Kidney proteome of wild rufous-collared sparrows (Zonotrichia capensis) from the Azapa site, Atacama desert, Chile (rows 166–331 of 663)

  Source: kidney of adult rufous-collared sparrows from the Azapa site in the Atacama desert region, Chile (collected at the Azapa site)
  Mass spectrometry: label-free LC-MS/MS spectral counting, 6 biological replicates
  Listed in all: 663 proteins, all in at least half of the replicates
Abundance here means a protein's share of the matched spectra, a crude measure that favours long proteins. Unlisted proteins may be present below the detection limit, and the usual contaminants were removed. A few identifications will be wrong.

Gene or accession,Name,Abundance (%),Found in
XP_014122296.1,"NADH dehydrogenase [ubiquinone] flavoprotein 2, mitochondrial",0.16,6/6
XP_014119718.1,"NADH dehydrogenase [ubiquinone] iron-sulfur protein 6, mitochondrial",0.16,6/6
XP_005483903.1,long-chain-fatty-acid--CoA ligase 1,0.16,6/6
XP_005495966.2,transaldolase,0.15,6/6
XP_005490392.2,peptidyl-prolyl cis-trans isomerase B,0.15,6/6
XP_005484155.1,heterogeneous nuclear ribonucleoprotein A3 isoform X2,0.15,6/6
XP_005487835.1,"cytochrome c oxidase subunit 5A, mitochondrial",0.15,6/6
XP_005479935.1,"actin, alpha cardiac muscle 1",0.15,6/6
XP_005486321.1,"ATP synthase subunit e, mitochondrial",0.15,6/6
XP_005479529.1,cytochrome c oxidase subunit 6C isoform X1,0.15,6/6
XP_014122179.1,LOW QUALITY PROTEIN: epoxide hydrolase 1-like,0.14,6/6
XP_005493399.1,beta-ureidopropionase isoform X1,0.14,6/6
XP_005488569.1,destrin,0.14,6/6
XP_005495655.2,"ATP synthase subunit d, mitochondrial",0.14,6/6
XP_005493445.1,hydroxysteroid dehydrogenase-like protein 2,0.14,6/6
XP_005490786.1,C-factor-like,0.14,6/6
XP_005496438.1,,0.14,6/6
XP_005493347.1,mitochondrial peptide methionine sulfoxide reductase,0.14,6/6
XP_005494171.1,60S ribosomal protein L7a,0.14,6/6
XP_005481239.2,,0.14,6/6
XP_005483694.1,heterogeneous nuclear ribonucleoprotein H isoform X1,0.14,6/6
XP_005483171.1,lactoylglutathione lyase,0.14,6/6
XP_014122622.1,"ATP synthase-coupling factor 6, mitochondrial",0.14,6/6
XP_005492399.1,"splicing factor, proline- and glutamine-rich",0.14,6/6
XP_005497748.2,"citrate synthase, mitochondrial, partial",0.14,6/6
XP_014128848.1,glutathione S-transferase 2-like,0.14,6/6
XP_014121612.1,"grpE protein homolog 1, mitochondrial",0.14,6/6
XP_005479521.1,14-3-3 protein zeta/delta,0.14,6/6
XP_005487739.1,myosin-11 isoform X1,0.13,6/6
XP_014124126.1,"probable 2-oxoglutarate dehydrogenase E1 component DHKTD1, mitochondrial isoform X1",0.13,6/6
XP_005484680.1,alcohol dehydrogenase class-3,0.13,6/6
XP_005488079.2,collagen alpha-2(IV) chain,0.13,6/6
XP_005481999.1,NADH dehydrogenase [ubiquinone] 1 alpha subcomplex subunit 5,0.13,6/6
XP_005479545.2,cytochrome b-c1 complex subunit 7,0.13,6/6
XP_005492159.2,"enoyl-CoA delta isomerase 1, mitochondrial",0.13,6/6
XP_005493639.1,,0.13,6/6
XP_005480842.1,NADH dehydrogenase [ubiquinone] 1 alpha subcomplex subunit 12,0.13,6/6
XP_005480798.1,,0.13,6/6
XP_005489046.1,cystathionine beta-synthase isoform X1,0.13,6/6
XP_005495911.1,cytidine deaminase,0.13,6/6
XP_005480215.1,"pyruvate dehydrogenase protein X component, mitochondrial",0.13,6/6
XP_005491864.1,"C-1-tetrahydrofolate synthase, cytoplasmic",0.13,6/6
XP_014126767.1,"cytochrome c oxidase subunit 4 isoform 1, mitochondrial",0.13,6/6
XP_014128827.1,2-hydroxyacyl-CoA lyase 1,0.13,6/6
XP_014129018.1,LIM and SH3 domain protein 1,0.12,6/6
XP_005485739.1,alpha-2-macroglobulin receptor-associated protein isoform X1,0.12,6/6
XP_005480165.1,"NADH dehydrogenase [ubiquinone] iron-sulfur protein 3, mitochondrial",0.12,6/6
XP_005483476.2,fumarylacetoacetase,0.12,5/6
XP_014129012.1,60S ribosomal protein L23,0.12,6/6
XP_005481867.2,valacyclovir hydrolase,0.12,6/6
XP_005489630.2,"propionyl-CoA carboxylase beta chain, mitochondrial, partial",0.12,6/6
XP_005484670.1,hematopoietic prostaglandin D synthase,0.12,6/6
XP_005480799.1,histone H3,0.12,6/6
XP_014128780.1,F-actin-capping protein subunit beta isoform X2,0.12,6/6
XP_014124859.1,elongation factor 1-delta isoform X2,0.12,6/6
XP_005491089.1,phenazine biosynthesis-like domain-containing protein isoform X2,0.12,6/6
XP_014131282.1,"succinate-semialdehyde dehydrogenase, mitochondrial",0.12,6/6
XP_014121918.1,"methylglutaconyl-CoA hydratase, mitochondrial",0.12,6/6
XP_005493173.1,nucleophosmin,0.12,6/6
XP_014131553.1,non-specific lipid-transfer protein,0.12,6/6
XP_005495864.1,"hydroxyacylglutathione hydrolase, mitochondrial",0.12,6/6
XP_005488521.1,xanthine dehydrogenase/oxidase,0.12,6/6
XP_005496553.1,"histidine triad nucleotide-binding protein 2, mitochondrial",0.11,6/6
XP_005494027.2,"apoptosis-inducing factor 1, mitochondrial",0.11,6/6
XP_014130117.1,rab GDP dissociation inhibitor beta,0.11,6/6
XP_005488653.1,"2-amino-3-ketobutyrate coenzyme A ligase, mitochondrial",0.11,6/6
XP_005494699.1,"ATP synthase subunit g, mitochondrial",0.11,6/6
XP_005481757.1,,0.11,6/6
XP_014121035.1,nucleolin,0.11,6/6
XP_014129984.1,adseverin,0.11,6/6
XP_005486925.1,collagen alpha-3(VI) chain,0.11,6/6
XP_005487762.1,"acyl-coenzyme A synthetase ACSM4, mitochondrial",0.11,6/6
XP_014119535.1,V-type proton ATPase subunit E 1,0.11,6/6
XP_005487990.1,acyl-CoA-binding protein,0.11,6/6
XP_005479367.1,40S ribosomal protein S20,0.1,6/6
XP_005484333.1,,0.1,6/6
XP_005482004.1,"alpha-aminoadipic semialdehyde synthase, mitochondrial isoform X1",0.1,6/6
XP_005496843.1,bifunctional ATP-dependent dihydroxyacetone kinase/FAD-AMP lyase (cyclizing),0.1,6/6
XP_005494529.1,dihydropyrimidinase-related protein 2,0.1,6/6
XP_014130781.1,"calreticulin, partial",0.1,6/6
XP_005488894.1,"alanine--glyoxylate aminotransferase 2, mitochondrial",0.1,6/6
XP_005488654.1,histone H5,0.1,6/6
XP_005495872.2,40S ribosomal protein S2,0.099,6/6
XP_005497331.2,"V-type proton ATPase subunit B, brain...",0.098,6/6
XP_005495280.1,,0.097,6/6
XP_005488963.1,,0.097,6/6
XP_014122928.1,"nidogen-1, partial",0.097,6/6
XP_005490720.1,"NADH dehydrogenase [ubiquinone] iron-sulfur protein 4, mitochondrial",0.097,6/6
XP_005491659.1,60S acidic ribosomal protein P2,0.096,6/6
XP_005494011.1,"40S ribosomal protein S4, X isoform",0.096,6/6
XP_014129907.1,"L-2-hydroxyglutarate dehydrogenase, mitochondrial, partial",0.095,6/6
XP_014131166.1,acyl-protein thioesterase 1,0.095,6/6
XP_005482431.1,S-formylglutathione hydrolase,0.095,6/6
XP_014121031.1,"methylcrotonoyl-CoA carboxylase subunit alpha, mitochondrial",0.095,6/6
XP_014120911.1,"inorganic pyrophosphatase 2, mitochondrial",0.094,6/6
XP_014131025.1,pyridine nucleotide-disulfide oxidoreductase domain-containing protein 2 isoform X2,0.093,6/6
XP_014129362.1,"dihydrolipoyllysine-residue acetyltransferase component of pyruvate dehydrogenase complex, mitochondrial",0.093,6/6
XP_005495449.1,,0.093,6/6
XP_005486051.1,tubulointerstitial nephritis antigen,0.092,6/6
XP_005495120.1,D-amino-acid oxidase,0.092,6/6
XP_005488520.1,EH domain-containing protein 3,0.091,6/6
XP_014126840.1,alpha-2-macroglobulin-like,0.091,6/6
XP_005488253.1,moesin isoform X1,0.091,6/6
XP_005493118.1,heat shock 70 kDa protein 4,0.09,6/6
XP_005497725.1,"elongation factor 1-gamma, partial",0.09,6/6
XP_005486669.1,,0.09,6/6
XP_005492931.1,"branched-chain-amino-acid aminotransferase, cytosolic",0.09,6/6
XP_005491042.1,mitochondrial pyruvate carrier 2,0.09,6/6
XP_005486612.1,cathepsin D,0.09,6/6
XP_005482393.2,"cytochrome b-c1 complex subunit 6, mitochondrial",0.09,6/6
XP_005480345.1,,0.09,6/6
XP_005480830.1,"acyl-CoA synthetase short-chain family member 3, mitochondrial",0.089,5/6
XP_005488134.1,aldehyde dehydrogenase family 8 member A1,0.089,6/6
XP_014123482.1,ras GTPase-activating-like protein IQGAP2 isoform X3,0.088,6/6
XP_005485667.1,annexin A5,0.088,6/6
XP_005488993.2,LOW QUALITY PROTEIN: sushi domain-containing protein 2,0.087,6/6
XP_005487970.1,,0.087,6/6
XP_005495847.1,,0.087,6/6
XP_005494596.1,peptidyl-prolyl cis-trans isomerase FKBP4,0.086,6/6
XP_005489487.1,"D-beta-hydroxybutyrate dehydrogenase, mitochondrial",0.085,6/6
XP_014130469.1,hepatoma-derived growth factor,0.085,6/6
XP_005481085.1,40S ribosomal protein SA,0.085,6/6
XP_005490001.1,"arylamine N-acetyltransferase, pineal gland isozyme NAT-10",0.085,6/6
XP_014124944.1,probable ATP-dependent RNA helicase DDX5,0.084,6/6
XP_014131435.1,caldesmon isoform X1,0.084,6/6
XP_005479463.1,"fatty acid-binding protein, adipocyte isoform X1",0.084,6/6
XP_005488748.2,LOW QUALITY PROTEIN: NADH dehydrogenase [ubiquinone] 1 alpha subcomplex subunit 6,0.083,6/6
XP_014131060.1,"NADH dehydrogenase [ubiquinone] 1 beta subcomplex subunit 8, mitochondrial",0.082,6/6
XP_014129374.1,"glutathione reductase, mitochondrial isoform X1",0.082,6/6
XP_005484593.2,55 kDa erythrocyte membrane protein,0.081,6/6
XP_005496920.1,glycine N-acyltransferase-like protein 3,0.081,6/6
XP_005489209.1,,0.081,6/6
XP_014119726.1,transthyretin,0.081,6/6
XP_014123946.1,probable aminopeptidase NPEPL1,0.08,6/6
XP_014125811.1,ferritin heavy chain,0.08,6/6
XP_005493393.1,macrophage migration inhibitory factor,0.079,6/6
XP_014129411.1,MICOS complex subunit MIC19,0.079,6/6
XP_005492462.1,phosphoserine aminotransferase,0.079,6/6
XP_005479403.1,"hydroxyacid-oxoacid transhydrogenase, mitochondrial",0.078,6/6
XP_005497532.1,prolargin-like,0.078,6/6
XP_005483906.1,ADP/ATP translocase 1,0.078,6/6
XP_005485126.1,sorting nexin-3 isoform X1,0.078,6/6
XP_005483433.1,,0.077,6/6
XP_005490055.1,14-3-3 protein beta/alpha,0.076,6/6
XP_005489405.1,aldose 1-epimerase,0.076,6/6
XP_005479497.1,dihydropyrimidinase,0.076,6/6
XP_005493429.2,gamma-glutamyltranspeptidase 1 isoform X1,0.075,6/6
XP_005495707.1,rho GDP-dissociation inhibitor 1,0.075,6/6
XP_005484892.1,alpha-2-HS-glycoprotein,0.075,6/6
XP_005495875.2,"acylpyruvase FAHD1, mitochondrial",0.075,6/6
XP_005489774.1,heterogeneous nuclear ribonucleoprotein U,0.075,6/6
XP_005495860.1,NADH dehydrogenase [ubiquinone] 1 beta subcomplex subunit 10,0.074,6/6
XP_014129994.1,heterogeneous nuclear ribonucleoprotein M,0.074,6/6
XP_005491870.1,heat shock-related 70 kDa protein 2,0.073,6/6
XP_005486332.1,,0.072,6/6
XP_005487253.1,protein disulfide-isomerase A6,0.072,6/6
XP_005479818.1,maleylacetoacetate isomerase isoform X1,0.072,6/6
XP_005483676.1,,0.072,6/6
XP_005496522.1,,0.072,6/6
XP_005480282.2,calcium-binding mitochondrial carrier protein Aralar2 isoform X1,0.072,6/6
XP_005490419.1,chloride intracellular channel protein 5 isoform X2,0.072,6/6
XP_005483724.1,40S ribosomal protein S14,0.072,6/6
XP_005482325.2,"enoyl-CoA hydratase domain-containing protein 2, mitochondrial",0.072,6/6
XP_005495493.1,platelet-activating factor acetylhydrolase IB subunit beta isoform X1,0.071,6/6
XP_005494277.1,mitochondrial import inner membrane translocase subunit Tim13,0.071,6/6
XP_005482946.1,,0.071,6/6